# MGAL_10B045880 – Histone H2A, Mytilus galloprovincialis

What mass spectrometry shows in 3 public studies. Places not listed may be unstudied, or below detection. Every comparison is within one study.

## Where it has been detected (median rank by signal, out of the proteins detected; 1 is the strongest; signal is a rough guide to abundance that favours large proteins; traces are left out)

- gill	rank 620 of 3600 (1 study)
- hemocytes	rank 540 of 1100 (1 study)
- oocytes	rank 1700 of 2700 (1 study)